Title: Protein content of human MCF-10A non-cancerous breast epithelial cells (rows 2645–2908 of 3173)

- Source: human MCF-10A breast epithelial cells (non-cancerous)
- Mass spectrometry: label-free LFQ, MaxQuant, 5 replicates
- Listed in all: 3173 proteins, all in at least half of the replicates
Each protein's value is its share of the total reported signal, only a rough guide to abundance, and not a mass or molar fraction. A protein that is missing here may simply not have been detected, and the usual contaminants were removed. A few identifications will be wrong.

HAX1 [O00165]: 32 ppm; WDR3 [Q9UNX4]: 32 ppm; VPS37B [Q9H9H4]: 32 ppm; SIAE [Q9HAT2]: 32 ppm; MYO5B [Q9ULV0]: 32 ppm; SLC27A4 [Q6P1M0]: 32 ppm, detected in 4 of 5; ASH2L [Q9UBL3]: 32 ppm; STXBP1 [P61764]: 32 ppm, detected in 4 of 5; SMCHD1 [A6NHR9]: 32 ppm; GOLGA3 [Q08378]: 32 ppm; HSF1 [Q00613]: 32 ppm; DNTTIP2 [Q5QJE6]: 32 ppm; RRAGA/RRAGB [Q7L523]: 32 ppm; NBEAL2 [Q6ZNJ1]: 32 ppm.
A0AA49Q0V0 (Mucin 16): 32 ppm; KIF2A [O00139]: 32 ppm; PTPRF [P10586]: 32 ppm, detected in 4 of 5; MOCOS [Q96EN8]: 32 ppm; NOL11 [Q9H8H0]: 32 ppm; WDR18 [Q9BV38]: 32 ppm; PPP1R18 [Q6NYC8]: 32 ppm, detected in 4 of 5; MRPS11 [P82912]: 32 ppm, detected in 4 of 5; FAM136A [Q96C01]: 32 ppm; MPV17 [P39210]: 32 ppm; TRIP12 [Q14669]: 32 ppm; CLASP2 [O75122]: 32 ppm; ZC3HAV1L [Q96H79]: 32 ppm; STAG2 [Q8N3U4]: 32 ppm.
PEF1 [Q9UBV8]: 32 ppm; PIP4K2C [Q8TBX8]: 31 ppm, detected in 3 of 5; DIMT1 [Q9UNQ2]: 31 ppm; CASP4 [P49662]: 31 ppm; SMPD4 [Q9NXE4]: 31 ppm; EHBP1 [Q8NDI1]: 31 ppm; MRPL58 [Q14197]: 31 ppm, detected in 4 of 5; CSTF2 [P33240]: 31 ppm; STK38 [Q15208]: 31 ppm; GOLGA2 [Q08379]: 31 ppm; ASAP2 [O43150]: 31 ppm; GOSR2 [O14653]: 31 ppm; MTCH1 [Q9NZJ7]: 31 ppm; APOL2 [Q9BQE5]: 31 ppm.
GOPC [Q9HD26]: 31 ppm; PRP4K [Q13523]: 31 ppm; RPRD1A [Q96P16]: 31 ppm; RCL1 [Q9Y2P8]: 31 ppm; VWA8 [A3KMH1]: 31 ppm; MRPS26 [Q9BYN8]: 31 ppm, detected in 4 of 5; LNPEP [Q9UIQ6]: 31 ppm; LZTFL1 [Q9NQ48]: 31 ppm; OAS1 [P00973]: 31 ppm; COMMD9 [Q9P000]: 31 ppm; SEL1L [Q9UBV2]: 31 ppm; C8orf33 [Q9H7E9]: 31 ppm; RAP2C [Q9Y3L5]: 31 ppm, detected in 3 of 5; NFS1 [Q9Y697]: 30 ppm, detected in 4 of 5.
USP47 [Q96K76]: 30 ppm; PRPSAP2 [O60256]: 30 ppm; STUB1 [Q9UNE7]: 30 ppm, detected in 3 of 5; PRPSAP1 [Q14558]: 30 ppm; COMMD1 [Q8N668]: 30 ppm; AGO2 [Q9UKV8]: 30 ppm; REPS1 [Q96D71]: 30 ppm, detected in 4 of 5; SCRN1 [Q12765]: 30 ppm; EPN2 [O95208]: 30 ppm; MPRIP [B9EGI2]: 30 ppm; FNDC3A [Q9Y2H6]: 30 ppm, detected in 4 of 5; SRA1 [Q9HD15]: 30 ppm; HSD17B11 [Q8NBQ5]: 30 ppm; PSPH [P78330]: 30 ppm, detected in 3 of 5.
pk [D4Q8H0]: 30 ppm; SMC2 [O95347]: 30 ppm; NT5DC1 [Q5TFE4]: 30 ppm; EXOC5 [O00471]: 30 ppm; LAMC1 [P11047]: 30 ppm; ELMOD2 [Q8IZ81]: 30 ppm; HS1BP3 [Q53T59]: 30 ppm; SMARCC1 [Q92922]: 30 ppm; BIN1 [O00499]: 30 ppm; FKBP9 [O95302]: 30 ppm, detected in 4 of 5; NCDN [Q9UBB6]: 30 ppm, detected in 4 of 5; RHEB [Q15382]: 30 ppm; TOR1AIP2 [Q8NFQ8]: 30 ppm; UBE3A [Q05086]: 29 ppm.
IMPDH1 [P20839]: 29 ppm, detected in 4 of 5; MTHFD1L [Q6UB35]: 29 ppm; UBAC2 [Q8NBM4]: 29 ppm; DDX27 [Q96GQ7]: 29 ppm; ELP3 [Q9H9T3]: 29 ppm; RDH13 [Q8NBN7]: 29 ppm; PROCR [Q9UNN8]: 29 ppm, detected in 4 of 5; PRPF38B [Q5VTL8]: 29 ppm, detected in 4 of 5; KCTD12 [Q96CX2]: 29 ppm; NT5C3A [Q9H0P0]: 29 ppm, detected in 4 of 5; TRIP4 [Q15650]: 29 ppm, detected in 4 of 5; MCMBP [Q9BTE3]: 29 ppm; INPP4B [O15327]: 29 ppm; PUS1 [Q9Y606]: 29 ppm.
KLC3 [Q6P597]: 29 ppm, detected in 4 of 5; GTPBP1 [O00178]: 29 ppm; LUZP1 [Q86V48]: 29 ppm; HNRNPLL [Q8WVV9]: 29 ppm; XDH [P47989]: 29 ppm; DHX36 [Q9H2U1]: 29 ppm; GLYR1 [Q49A26]: 29 ppm; RRP15 [Q9Y3B9]: 29 ppm; HEL-S-74 [V9HW62]: 29 ppm, detected in 3 of 5; GOLT1B [Q9Y3E0]: 29 ppm; MT-ND4 [P03905]: 29 ppm, detected in 3 of 5; PDIA5 [Q14554]: 29 ppm; TUBGCP2 [Q9BSJ2]: 29 ppm; YARS2 [Q9Y2Z4]: 29 ppm.
CPSF3 [Q9UKF6]: 29 ppm; FAM91A1 [Q658Y4]: 29 ppm; SH3BP5L [Q7L8J4]: 29 ppm; POP1 [Q99575]: 28 ppm; RANBP9 [Q96S59]: 28 ppm, detected in 4 of 5; CHID1 [Q9BWS9]: 28 ppm; RABGEF1 [Q9UJ41]: 28 ppm, detected in 3 of 5; RAD21 [O60216]: 28 ppm, detected in 4 of 5; HAT1 [O14929]: 28 ppm; RFC3 [P40938]: 28 ppm, detected in 4 of 5; SMAD3 [P84022]: 28 ppm; KIAA1217 [Q5T5P2]: 28 ppm; TXNDC9 [O14530]: 28 ppm, detected in 3 of 5; ATXN3 [P54252]: 28 ppm.
DOCK7 [Q96N67]: 28 ppm; RAB8B [Q92930]: 28 ppm; EXOC8 [Q8IYI6]: 28 ppm, detected in 4 of 5; EMG1 [Q92979]: 28 ppm, detected in 4 of 5; TBC1D5 [Q92609]: 28 ppm, detected in 3 of 5; PYCR3 [Q53H96]: 28 ppm, detected in 4 of 5; PI4K2A [Q9BTU6]: 28 ppm; PIP4K2A [P48426]: 28 ppm; LARP4B [Q92615]: 28 ppm; CC2D1A [Q6P1N0]: 28 ppm; CETN2 [P41208]: 28 ppm, detected in 4 of 5; FIP1L1 [Q6UN15]: 28 ppm, detected in 3 of 5; POGLUT1 [Q8NBL1]: 28 ppm; THOC2 [Q8NI27]: 28 ppm.
ASNS [P08243]: 28 ppm; SP100 [P23497]: 28 ppm, detected in 4 of 5; GNL1 [P36915]: 28 ppm; SPINT2 [O43291]: 28 ppm; TPRKB [Q9Y3C4]: 28 ppm; PBXIP1 [Q96AQ6]: 28 ppm; MRPS30 [Q9NP92]: 28 ppm, detected in 4 of 5; RAB11FIP5 [Q9BXF6]: 28 ppm; STK4 [Q13043]: 28 ppm; ARHGEF16 [Q5VV41]: 27 ppm; SH3KBP1 [Q96B97]: 27 ppm, detected in 4 of 5; UTRN [P46939]: 27 ppm; POLE3 [Q9NRF9]: 27 ppm, detected in 3 of 5; GALK2 [Q01415]: 27 ppm, detected in 4 of 5.
EXOSC2 [Q13868]: 27 ppm; CDK18/CDK17 [Q07002]: 27 ppm; ADNP [Q9H2P0]: 27 ppm, detected in 3 of 5; MYD88 [Q99836]: 27 ppm; AARSD1 [Q9BTE6]: 27 ppm, detected in 3 of 5; PPFIBP1 [Q86W92]: 27 ppm; LARS2 [Q15031]: 27 ppm; HMBS [P08397]: 27 ppm; LANCL2 [Q9NS86]: 27 ppm, detected in 4 of 5; NAA25 [Q14CX7]: 27 ppm; AKT1 [P31749]: 27 ppm; BYSL [Q13895]: 27 ppm; PSMB10 [P40306]: 27 ppm; ITPRID2 [P28290]: 27 ppm.
CHMP6 [Q96FZ7]: 27 ppm, detected in 4 of 5; MAP7D1 [Q3KQU3]: 27 ppm; RRP1B [Q14684]: 27 ppm; VPS37A [Q8NEZ2]: 27 ppm; DAG1 [Q14118]: 27 ppm, detected in 4 of 5; ACADS [P16219]: 27 ppm, detected in 4 of 5; MRPL14 [Q6P1L8]: 27 ppm; PUS7 [Q96PZ0]: 26 ppm; LGALS8 [O00214]: 26 ppm; NOL6 [Q9H6R4]: 26 ppm; COMTD1 [Q86VU5]: 26 ppm, detected in 4 of 5; GMPPA [Q96IJ6]: 26 ppm; SRC [P12931]: 26 ppm; SSU72 [Q9NP77]: 26 ppm.
PTPN23 [Q9H3S7]: 26 ppm; CXADR [P78310]: 26 ppm, detected in 4 of 5; EPB41L5 [Q9HCM4]: 26 ppm, detected in 4 of 5; DCAF7 [P61962]: 26 ppm, detected in 4 of 5; SELENOI [Q9C0D9]: 26 ppm, detected in 3 of 5; DOCK1 [Q14185]: 26 ppm; STAM2 [O75886]: 26 ppm; LAMA5 [O15230]: 26 ppm; CLPTM1 [O96005]: 26 ppm, detected in 3 of 5; PPOX [P50336]: 26 ppm, detected in 4 of 5; AKAP8 [O43823]: 26 ppm; NEDD4L [Q96PU5]: 26 ppm; UTP14A [Q9BVJ6]: 26 ppm; ZFP36L1 [Q07352]: 26 ppm, detected in 4 of 5.
GLA [P06280]: 26 ppm; TP53RK [Q96S44]: 26 ppm; CAMK2G [Q13555]: 26 ppm, detected in 4 of 5; SUPV3L1 [Q8IYB8]: 25 ppm; TIGAR [Q9NQ88]: 25 ppm; RP2 [O75695]: 25 ppm, detected in 4 of 5; GIT2 [Q14161]: 25 ppm, detected in 4 of 5; DEF6 [Q9H4E7]: 25 ppm, detected in 4 of 5; MPHOSPH10 [O00566]: 25 ppm; SBF1 [O95248]: 25 ppm; RNASET2 [O00584]: 25 ppm; THOC6 [Q86W42]: 25 ppm; GFM2 [Q969S9]: 25 ppm; QTRT1 [Q9BXR0]: 25 ppm, detected in 4 of 5.
FMR1 [R9WQY1]: 25 ppm, detected in 4 of 5; TIMM8A [O60220]: 25 ppm, detected in 3 of 5; IGBP1 [P78318]: 25 ppm, detected in 3 of 5; HMGA2 [P52926]: 25 ppm, detected in 4 of 5; RELCH [Q9P260]: 25 ppm; RBM27 [Q9P2N5]: 25 ppm; RDH14 [Q9HBH5]: 25 ppm; PAPOLA [P51003]: 25 ppm; BAZ1B [Q9UIG0]: 25 ppm, detected in 4 of 5; COQ5 [Q5HYK3]: 25 ppm, detected in 4 of 5; UCK2 [Q9BZX2]: 24 ppm, detected in 4 of 5; P3H1 [Q32P28]: 24 ppm; VPS25 [Q9BRG1]: 24 ppm; ACTR10 [Q9NZ32]: 24 ppm, detected in 3 of 5.
NUP37 [Q8NFH4]: 24 ppm; RAB32 [Q13637]: 24 ppm, detected in 4 of 5; ARHGAP17 [Q68EM7]: 24 ppm, detected in 4 of 5; COG7 [P83436]: 24 ppm; ABCF3 [Q9NUQ8]: 24 ppm; EIF4G3 [O43432]: 24 ppm, detected in 4 of 5; SOAT1 [P35610]: 24 ppm, detected in 3 of 5; SELENOO [Q9BVL4]: 24 ppm; PRKAR1A [P10644]: 24 ppm, detected in 3 of 5; CLPTM1L [Q96KA5]: 24 ppm, detected in 3 of 5; RRM2 [P31350]: 24 ppm; TRIOBP [Q9H2D6]: 24 ppm, detected in 4 of 5; NELFCD [Q8IXH7]: 24 ppm; ITPRIP [Q8IWB1]: 24 ppm.
PRKCD [Q05655]: 24 ppm, detected in 4 of 5; H6PD [O95479]: 24 ppm; ABCC1 [P33527]: 24 ppm; SLC25A20 [O43772]: 24 ppm, detected in 4 of 5; DNAAF5 [Q86Y56]: 23 ppm; LRRC1 [Q9BTT6]: 23 ppm; SLC30A7 [Q8NEW0]: 23 ppm, detected in 3 of 5; SDC4 [P31431]: 23 ppm, detected in 4 of 5; FNBP1L [Q5T0N5]: 23 ppm; CORO1A [P31146]: 23 ppm; TMEM87A [Q8NBN3]: 23 ppm, detected in 4 of 5; OTUD4 [Q01804]: 23 ppm, detected in 4 of 5; ZFPL1 [O95159]: 23 ppm, detected in 4 of 5; ATXN2 [Q99700]: 23 ppm.
MRPL48 [Q96GC5]: 23 ppm, detected in 3 of 5; ANO6 [Q4KMQ2]: 23 ppm, detected in 4 of 5; AKR1B10 [O60218]: 23 ppm, detected in 4 of 5; ARFIP2 [P53365]: 23 ppm; LRSAM1 [Q6UWE0]: 23 ppm; DKFZp667P103 [Q69YM5]: 23 ppm, detected in 4 of 5; APOBEC3C [Q9NRW3]: 23 ppm, detected in 3 of 5; XPO5 [Q9HAV4]: 23 ppm; RHOT1 [Q8IXI2]: 23 ppm, detected in 4 of 5; THYN1 [Q9P016]: 23 ppm; RAI14 [Q9P0K7]: 23 ppm, detected in 3 of 5; RNF14 [Q9UBS8]: 23 ppm.